Serine/threonine-protein kinase WNK1 (Wnk1), Mus musculus (entries 1 to 187 of 374)

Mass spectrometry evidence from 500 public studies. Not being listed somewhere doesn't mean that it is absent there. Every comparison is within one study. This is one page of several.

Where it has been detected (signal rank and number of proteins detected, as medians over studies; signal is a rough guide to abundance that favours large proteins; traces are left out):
nucleus pulposus  no. 250 of 4300 (1 study)
cortical astrocytes  no. 310 of 6500 (1 study)
ML-1 cells  no. 400 of 7000 (1 study)
MH22a cells  no. 410 of 6300 (1 study)
spermatocytes  no. 610 of 7000 (1 study)
reticulocytes  no. 330 of 2000 (1 study)
E0771 cells  no. 580 of 6000 (1 study)
B16-F10 cells  no. 650 of 7400 (1 study)
lymph node T cells  no. 740 of 7000 (1 study)
spinal cord neural stem cells  no. 670 of 5400 (1 study)
muscle stem cells  no. 800 of 6900 (1 study)
skin fibroblasts  no. 700 of 5400 (1 study)
cytotoxic T cells  no. 790 of 6600 (5 studies, 730 to 900)
γδT17 cells  no. 780 of 6100 (1 study)
Th2 cells  no. 890 of 7200 (2 studies, 770 to 1000)
LLC cells  no. 840 of 5500 (1 study)
pericytes  no. 850 of 5000 (1 study)
late 2-cell embryo  no. 890 of 5200 (2 studies, 860 to 920)
thalamus  no. 1200 of 8800 (1 study)
late 1-cell embryo  no. 920 of 5200 (2 studies, 820 to 1000)
round spermatids  no. 1000 of 6100 (2 studies, 660 to 1300)
peritoneal mast cells  no. 900 of 4700 (1 study)
spinal cord macrophages  no. 1200 of 8400 (1 study)
podocytes  no. 1200 of 7400 (1 study)
forebrain  no. 1200 of 7600 (1 study)
NSC-34 cells  no. 1100 of 6300 (1 study)
heart left ventricle  no. 980 of 5000 (3 studies, 860 to 1700)
N9 microglia  no. 1100 of 6300 (1 study)
naive CD4+ T cells  no. 880 of 3800 (3 studies, 530 to 1200)
B16 cells  no. 1100 of 5600 (1 study)
mast cells  no. 1200 of 6600 (1 study)
MII oocytes  no. 1100 of 5200 (3 studies, 880 to 1400)
oocytes  no. 790 of 2800 (6 studies, 310 to 1200)
microglia  no. 1200 of 6300 (7 studies, 620 to 1800)
liver sinusoidal endothelial cells  no. 1200 of 6500 (1 study)
tenocytes  no. 1200 of 6200 (1 study)
bEnd.3 cells  no. 1200 of 5300 (2 studies, 980 to 1400)
B cells  no. 1400 of 6800 (2 studies, 720 to 2000)
KPK cells  no. 1000 of 3700 (1 study)
Pfa1 cells  no. 1100 of 4100 (1 study)
testis  no. 1300 of 5500 (8 studies, middle half 790 to 1800)
RIL-175 cells  no. 750 of 1900 (1 study)
activated CD4+ T cells  no. 1200 of 4600 (2 studies, 970 to 1400)
bone marrow-derived macrophages  no. 1200 of 5100 (11 studies, middle half 840 to 1700)
lung tumor  no. 1300 of 5500 (1 study)
activated splenocytes  no. 1200 of 5000 (1 study)
midbrain  no. 1300 of 5100 (1 study)
astrocytes  no. 1500 of 6800 (2 studies, 910 to 2000)
diaphragm  no. 1400 of 6100 (1 study)
peritoneal exudate cells  no. 1300 of 4700 (1 study)
bone marrow neutrophils  no. 1200 of 4000 (3 studies, 920 to 2300)
NIH-3T3 cells  no. 1300 of 4900 (7 studies, 910 to 2800)
activated B cells  no. 1700 of 7800 (2 studies, 1400 to 1900)
lens fiber cells  no. 930 of 2300 (1 study)
Th17 cells  no. 1300 of 4600 (2 studies, 780 to 1800)
lung adenocarcinoma cells  no. 1400 of 5500 (1 study)
CD8+ T cells  no. 1600 of 6600 (13 studies, middle half 1300 to 2200)
glomeruli  no. 2000 of 9700 (1 study)
8-cell embryo  no. 1300 of 3900 (2 studies, 930 to 1600)
spermatogonia  no. 1600 of 5900 (2 studies, 1200 to 1900)
cardiac endothelial cells  no. 960 of 2100 (1 study)
cortex  no. 1700 of 6700 (1 study)
KP-1 cells  no. 1300 of 3600 (1 study)
full-grown oocytes  no. 1300 of 3800 (2 studies, 1200 to 1400)
immortalized bone marrow-derived macrophages  no. 1400 of 4400 (5 studies, 630 to 2700)
pancreatic cancer cells  no. 1800 of 7100 (1 study)
femur  no. 1700 of 6200 (1 study)
Hepa 1-6 cells  no. 1900 of 7800 (1 study)
embryo head  no. 1800 of 7400 (1 study)
C2C12 cells  no. 1700 of 6100 (2 studies, 1500 to 1800)
morula  no. 1400 of 4300 (2 studies, 960 to 1900)
posterior presomitic mesoderm  no. 1800 of 7400 (1 study)
CD4+ T cells  no. 1800 of 7100 (7 studies, 1000 to 2200)
anterior presomitic mesoderm  no. 1900 of 7500 (1 study)
T cells  no. 1700 of 6100 (3 studies, 1600 to 2300)
lens  no. 1200 of 3100 (2 studies, 1100 to 1300)
cerebellum  no. 1700 of 5700 (8 studies, middle half 1300 to 2400)
embryonic fibroblasts  no. 1800 of 6400 (18 studies, middle half 1400 to 2300)
macrophages  no. 1600 of 5500 (2 studies, 1200 to 2000)
mIMCD3 cells  no. 1600 of 5400 (1 study)
natural killer cells  no. 1500 of 4600 (2 studies, 1100 to 1900)
induced regulatory T cells  no. 1400 of 3800 (1 study)
naive CD8+ T cells  no. 1500 of 4700 (2 studies, 1300 to 1700)
hepatoma cells  no. 2100 of 8600 (1 study)
preosteoclasts  no. 1700 of 5600 (1 study)
somites  no. 2000 of 7500 (1 study)
spleen  no. 1900 of 7000 (10 studies, middle half 1800 to 2500)
lung  no. 1800 of 5800 (17 studies, middle half 1300 to 2200)
blood progenitor cells  no. 2100 of 8300 (1 study)
corpus callosum  no. 1700 of 5100 (2 studies, 180 to 3200)
CGR8 cells  no. 1800 of 6000 (1 study)
lung fibroblasts  no. 2000 of 7100 (1 study)
pelvis  no. 1800 of 6100 (1 study)
embryo  no. 1700 of 5400 (2 studies, 1600 to 1800)
gonadal adipose tissue  no. 1900 of 6400 (1 study)
peritoneal macrophages  no. 2000 of 6800 (1 study)
head  no. 1800 of 5800 (1 study)
pancreatic islets  no. 2000 of 7200 (4 studies, 1500 to 2600)
ear dermis  no. 1100 of 2000 (1 study)
TtT/GF cells  no. 1100 of 2000 (1 study)
MutuDC cells  no. 2000 of 6400 (1 study)
iKras PDAC cells  no. 1800 of 5100 (1 study)
fibroblasts  no. 2000 of 6400 (2 studies, 1400 to 2600)
spleen B cells  no. 1900 of 5900 (2 studies, 1800 to 2100)
saliva  no. 1300 of 2700 (1 study)
RAW264.7 cells  no. 1800 of 5100 (4 studies, 1300 to 2700)
lung tumor-derived cells  no. 1100 of 1800 (1 study)
type II pneumocytes  no. 1000 of 1600 (1 study)
olfactory bulb  no. 1800 of 5200 (2 studies, 1500 to 2200)
frontal cortex  no. 1900 of 5400 (2 studies, 1500 to 2300)
Hoxb8-derived macrophages  no. 1800 of 5100 (2 studies, 1200 to 2500)
MPC3 cells  no. 1300 of 2500 (1 study)
J774A.1 cells  no. 2000 of 5900 (1 study)
forearm bone  no. 2100 of 6400 (1 study)
circle of Willis  no. 1600 of 4000 (1 study)
brain  no. 2000 of 5900 (29 studies, middle half 1600 to 2900)
back skin dermis  no. 1100 of 1900 (1 study)
dorsal root ganglion  no. 2300 of 7900 (3 studies, 1100 to 3600)
right atrium  no. 1900 of 5500 (2 studies, 1900 to 2000)
CT26 cells  no. 1200 of 2100 (1 study)
CLU177 cells  no. 1700 of 4100 (1 study)
T-cell blasts  no. 1700 of 4100 (1 study)
sciatic nerve  no. 1900 of 5500 (6 studies, 1200 to 2900)
striatum  no. 2000 of 5700 (7 studies, 1200 to 3100)
mammary tumor cells  no. 1400 of 2700 (1 study)
left atrium  no. 1900 of 5300 (2 studies, 1900 to 2000)
embryonic stem cells  no. 1900 of 5000 (23 studies, middle half 1700 to 2300)
synovial fluid cells  no. 1500 of 3100 (1 study)
ovary  no. 2200 of 6900 (2 studies, 1400 to 3100)
subcutaneous white adipose tissue  no. 2100 of 6100 (3 studies)
gastruloids  no. 1900 of 5000 (1 study)
immortalized macrophages  no. 1600 of 3400 (2 studies, 990 to 2200)
gonadal white adipocytes  no. 2400 of 7600 (1 study)
epididymal white adipose tissue  no. 2000 of 5500 (4 studies, 1500 to 3000)
blastocyst  no. 1800 of 4400 (3 studies, 1100 to 2400)
bone marrow  no. 2200 of 6200 (3 studies, 1500 to 3200)
bone marrow inflammatory monocytes  no. 2200 of 6700 (1 study)
Ba/F3 cells  no. 2000 of 5300 (2 studies, 1700 to 2300)
paw skin  no. 2300 of 6900 (2 studies, 2200 to 2400)
visceral adipose tissue  no. 2200 of 6300 (2 studies, 1900 to 2500)
cerebral cortex  no. 2300 of 6600 (9 studies, middle half 2000 to 2500)
monocytic MDSCs  no. 1200 of 1900 (1 study)
bone marrow pro/pre-B cells  no. 1800 of 4200 (1 study)
fetal liver HSPCs  no. 1700 of 3800 (1 study)
pancreatic cancer organoids  no. 2000 of 5100 (1 study)
skeletal muscle  no. 1700 of 3700 (8 studies, middle half 1400 to 2100)
AML cells  no. 2100 of 5600 (1 study)
AML12 cells  no. 1800 of 4100 (3 studies, 1800 to 2400)
abscess interface (Mus musculus with Staphylococcus aureus)  no. 1300 of 2200 (1 study)
thymus  no. 2500 of 7800 (3 studies, 1900 to 3000)
spinal cord  no. 1700 of 3500 (3 studies, 1500 to 1800)
prefrontal cortex  no. 2200 of 5600 (4 studies, 2100 to 2700)
left ventricle  no. 2000 of 4900 (4 studies, 1700 to 2700)
mini-oocytes  no. 2300 of 6000 (1 study)
ventral tegmental area  no. 1700 of 3200 (1 study)
cerebrospinal fluid  no. 1500 of 2800 (1 study)
small intestine  no. 2100 of 5200 (1 study)
right ventricle  no. 2100 of 4900 (3 studies, 1800 to 3000)
kidney glomerulus  no. 2800 of 8800 (1 study)
BV-2 cells  no. 2300 of 6200 (3 studies, 1700 to 3300)
kidney abscess (Mus musculus with Staphylococcus aureus)  no. 1400 of 2100 (1 study)
blood basophils  no. 1800 of 3700 (1 study)
primary myoblasts  no. 2100 of 5000 (2 studies, 1900 to 2400)
cardiac outflow tract  no. 2400 of 6200 (1 study)
pancreas  no. 2600 of 7000 (3 studies, 1900 to 3300)
cancer-associated fibroblasts  no. 2300 of 5500 (1 study)
IMG microglial cells  no. 2700 of 7700 (2 studies, 2700 to 2800)
cultured microglia  no. 2600 of 7000 (1 study)
inhibitory forebrain neurons  no. 1900 of 3800 (1 study)
hypothalamus  no. 2600 of 6700 (4 studies, 1900 to 3000)
intestinal crypts  no. 2000 of 4100 (1 study)
muscle-tendon junction  no. 1800 of 3400 (1 study)
cortical GFP-negative cells  no. 2100 of 4700 (1 study)
lung neutrophils  no. 2000 of 4000 (2 studies, 1900 to 2100)
calvaria  no. 2100 of 4600 (1 study)
hippocampus  no. 2300 of 5300 (23 studies, middle half 1900 to 3000)
leukemia stem cells  no. 2500 of 6100 (2 studies, 1800 to 3100)
muscle  no. 1900 of 3500 (1 study)
subcutaneous adipose tissue  no. 2500 of 6200 (2 studies)
retina  no. 2800 of 7500 (2 studies, 1600 to 4000)
aorta  no. 2200 of 4400 (3 studies, 2100 to 2600)
activated T cells  no. 1600 of 2300 (1 study)
thoracic aorta  no. 2900 of 7900 (1 study)
BMA3.1A7 cells  no. 2400 of 5500 (1 study)
oocytes and preimplantation embryos  no. 1700 of 2600 (1 study)
large intestine  no. 2800 of 7300 (1 study)
tendon  no. 2000 of 3600 (1 study)